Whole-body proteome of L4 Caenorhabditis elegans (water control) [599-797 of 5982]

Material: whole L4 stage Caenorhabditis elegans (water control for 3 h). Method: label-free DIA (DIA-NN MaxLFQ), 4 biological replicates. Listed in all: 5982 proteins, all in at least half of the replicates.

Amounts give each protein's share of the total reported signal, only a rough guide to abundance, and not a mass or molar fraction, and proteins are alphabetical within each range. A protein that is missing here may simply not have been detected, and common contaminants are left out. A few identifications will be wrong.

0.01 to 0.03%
acbp-1 (Acyl-CoA-binding protein homolog 1); acbp-3 (Acyl-CoA-binding protein homolog 3); acly-1 (Probable ATP-citrate synthase); alh-13 (Probable delta-1-pyrroline-5-carboxylate synthase); anc-1 (Nuclear anchorage protein 1); app-1 (Xaa-Pro aminopeptidase app-1); apy-1 (Apyrase apy-1); arf-1 (ADP-ribosylation factor 1-like 2); asna-1 (ATPase asna-1); asp-4 (Aspartic protease 4); B0495.7 (Putative endoplasmic reticulum metallopeptidase 1-A); bli-1 (Cuticle collagen bli-1).
C02B10.4 (RRM domain-containing protein); C05C8.3 (Peptidylprolyl isomerase); C10E2.6 (MFS domain-containing protein); C10H11.6a (UDP-glucuronosyltransferase); C14B9.2 (Probable protein disulfide-isomerase A4); C18B2.3; C18E9.4 (NADH dehydrogenase [ubiquinone] 1 beta subcomplex subunit 3); C30F12.2; C34F11.3a (AMP deaminase); C36A4.9a (Acetyl-coenzyme A synthetase); C48E7.1; C54G4.8 (Cytochrome c domain-containing protein).
car-1 (Protein LSM14 homolog car-1); cgh-1 (ATP-dependent RNA helicase cgh-1); chch-3 (MICOS complex subunit MIC19); chdp-1 (Calponin homology domain-containing protein); copb-2 (Probable coatomer subunit beta'); copd-1 (Probable coatomer subunit delta); cope-1 (Coatomer subunit epsilon); copz-1 (Probable coatomer subunit zeta); cox-6A (Cytochrome c oxidase subunit 6A, mitochondrial); cpr-5 (Cathepsin B-like cysteine proteinase 5); cpz-1 (Cathepsin Z-1); ctl-2 (Peroxisomal catalase 1).
cyn-1 (Peptidyl-prolyl cis-trans isomerase 1); cyn-6 (Peptidyl-prolyl cis-trans isomerase 6); cysl-1 (Cysteine synthase 1); cysl-2 (Bifunctional L-3-cyanoalanine synthase/cysteine synthase); dbt-1 (Lipoamide acyltransferase component of branched-chain alpha-keto acid dehydrogenase complex, mitochondrial); dif-1 (Protein dif-1); dsc-4 (Microsomal triglyceride transfer protein homolog); E02D9.1 (KH domain-containing protein); eif-2A (Eukaryotic translation initiation factor 2A); eif-2beta (Eukaryotic translation initiation factor 2 subunit 2); eif-3.E (Eukaryotic translation initiation factor 3 subunit E); erfa-1 (Eukaryotic peptide chain release factor subunit 1).
F02E9.9a (Dipeptidyl peptidase 3); F09E10.3; F13E6.1 (Uncharacterized protein F13E6.1); F18E2.2; F20G2.2; F21D5.7 (Signal recognition particle 54 kDa protein); F21F8.3 (Peptidase A1 domain-containing protein); F27D4.4 (Zinc finger CCCH domain-containing protein 15 homolog); F31D4.9 (NADH dehydrogenase [ubiquinone] 1 alpha subcomplex subunit 1); F32A11.1; F32B6.2; F33D11.10 (RNA helicase).
F33D11.11 (Major sperm protein); F36H1.6 (10-formyltetrahydrofolate dehydrogenase); F37C12.7 (long-chain-fatty-acid-CoA ligase); F37H8.5 (GILT-like protein F37H8.5); F39B2.10; F39H11.5 (Proteasome subunit beta); F43E2.7; F44E7.4b; F44F4.11 (Tubulin alpha chain); F45H10.2 (Cytochrome b-c1 complex subunit 8); F49E2.5p; F52C9.3 (Uncharacterized protein F52C9.3).
F53B1.4 (NAD(P)-bd_dom domain-containing protein); F53F10.4a; F53F4.11; F54D5.12 (FAD-binding PCMH-type domain-containing protein); F54F11.2a; F54F3.1a; F55B11.1 (Xanthine dehydrogenase); F56A11.5a (MOSC domain-containing protein); F56D3.1; F57F5.1 (Pept_C1 domain-containing protein); fars-3 (Phenylalanine--tRNA ligase beta subunit); fat-6 (Delta(9)-fatty-acid desaturase fat-6).
gale-1 (UDP-glucose 4-epimerase); garr-1 (Probable H/ACA ribonucleoprotein complex subunit 1-like protein); gfm-1 (Elongation factor G, mitochondrial); goa-1 (Guanine nucleotide-binding protein G(o) subunit alpha); gpd-4/gpd-1 (Glyceraldehyde-3-phosphate dehydrogenase 4); gspd-1 (Glucose-6-phosphate 1-dehydrogenase); gst-36 (Probable glutathione S-transferase gst-36); gst-5 (Probable glutathione S-transferase 5); gyg-1 (Glycogenin-1); H19N07.1a (Tr-type G domain-containing protein); hil-4 (Histone H1.4); hrpa-1 (Heterogeneous nuclear ribonucleoprotein A1).
hrpk-1 (Heterogeneous nuclear ribonucleoprotein K homolog); ife-2 (Eukaryotic translation initiation factor 4E-2); ifp-1 (Intermediate filament protein ifp-1); imp-2 (Intramembrane protease 2); K03E5.2a; K06G5.1 (VWFA domain-containing protein); K07A1.8 (L-type lectin-like domain-containing protein); K10B3.10a; K10C2.1 (Carboxypeptidase); K11H3.3 (Putative tricarboxylate transport protein, mitochondrial); kin-19 (Casein kinase I isoform alpha); kin-2 (cAMP-dependent protein kinase regulatory subunit).
laf-1 (ATP-dependent RNA helicase laf-1); lec-8 (Probable galaptin lec-8); M7.1 (Ubiquitin-conjugating enzyme E2 2); mag-1 (Protein mago nashi homolog); maph-1.1 (Microtubule-associated protein homolog maph-1.1); mccc-2 (Probable methylcrotonoyl-CoA carboxylase beta chain, mitochondrial); moag-4 (Modifier of protein aggregation 4); msp-152 (Major sperm protein 152); ndub-7 (NADH dehydrogenase [ubiquinone] 1 beta subcomplex subunit 7); nduf-7 (Probable NADH dehydrogenase [ubiquinone] iron-sulfur protein 7, mitochondrial); nkb-1 (Sodium/potassium-transporting ATPase subunit beta-1); nog-1 (Nucleolar GTP-binding protein 1).
ost-1 (SPARC); pas-2 (Proteasome subunit alpha type-2); pas-5 (Proteasome subunit alpha type-5); pfd-1 (Probable prefoldin subunit 1); pgl-1 (Guanyl-specific ribonuclease pgl-1); pgl-3 (Guanyl-specific ribonuclease pgl-3); phy-2 (Prolyl 4-hydroxylase subunit alpha-2); pqn-59 (Prion-like (glutamine/asparagine-rich) domain bearing protein pqn-59); pyr-1 (Multifunctional protein pyr-1); qars-1 (Probable glutamine--tRNA ligase); R02D3.1a (Lysine ketoglutarate reductase); R05F9.10 (SGTA_dimer domain-containing protein).
R06C1.4 (RRM domain-containing protein); R06F6.9 (ACB domain-containing protein); R07H5.2a (Calponin-homology (CH) domain-containing protein); ran-3 (Regulator of chromosome condensation); rars-1 (Probable arginine--tRNA ligase, cytoplasmic); rop-1 (RNA-binding protein RO60); rpl-39 (Large ribosomal subunit protein eL39); rpn-11 (26S proteasome non-ATPase regulatory subunit 14); rpn-13 (Proteasomal ubiquitin receptor ADRM1 homolog); rpn-2 (26S proteasome non-ATPase regulatory subunit 1); rpn-7 (26S proteasome non-ATPase regulatory subunit 6); rpt-1 (26S proteasome regulatory subunit 7).
rpt-5 (26S protease regulatory subunit 6A); rsp-2 (Probable splicing factor, arginine/serine-rich 2); sams-4 (Probable S-adenosylmethionine synthase 4); spcs-3 (Signal peptidase complex subunit 3); sptl-1 (Serine palmitoyltransferase 1); sucg-1 (Succinate--CoA ligase [GDP-forming] subunit beta, mitochondrial); T04A8.6 (RRM domain-containing protein); T06D8.8 (26S proteasome non-ATPase regulatory subunit 13); T10B10.2 (Peptidase_M16 domain-containing protein); T11B7.4d; T12D8.2 (RRM domain-containing protein); T14G12.3.
T20B12.7 (Anamorsin homolog); T21C9.5a; T21H3.1a (Lipase_3 domain-containing protein); T22D1.3 (Inosine-5'-monophosphate dehydrogenase); T22D1.9 (26S proteasome non-ATPase regulatory subunit 2); T24B8.1b (60S ribosomal protein L32); T24B8.3a; tfg-1 (Protein tfg-1); tppp-1 (Tubulin polymerization-promoting protein homolog); ufl-1 (E3 UFM1-protein ligase 1 homolog); unc-78 (Actin-interacting protein 1); upp-1 (Uridine and thymidine phosphorylase).
W02D3.1 (Cytochrome b5 heme-binding domain-containing protein); W03C9.3; W04D2.1a; W04G3.8; W05E7.3; Y105E8A.19 (Tyrosine--tRNA ligase); Y25C1A.5 (Coatomer subunit beta); Y45G12C.2a (Glutathione S-transferase P 10); Y47G6A.22; Y48B6A.12 (Malic enzyme); Y53F4B.30; Y54E10A.9b (RNA helicase).
Y54G2A.18 (Endoplasmic reticulum transmembrane protein); Y54G2A.2a (GB1\/RHD3-type G domain-containing protein); Y59A8B.7; Y65B4BL.5a (Long-chain-fatty-acid--CoA ligase); Y66D12A.19; Y66D12A.9a; Y67D2.3; Y71F9AL.17 (Coatomer subunit alpha); Y71F9B.3 (Receptor expression-enhancing protein); Y73F8A.6; Y8G1A.2 (Innexin); ZC101.2d (Basement membrane proteoglycan).
ZC412.3b; ZK1151.1b (GAR domain-containing protein); ZK1307.1 (Uncharacterized protein ZK1307.1); ZK20.3 (UV excision repair protein RAD23); ZK418.9a; ZK484.2a (ABC transmembrane type-1 domain-containing protein); ztf-7 (Zinc finger protein ztf-7).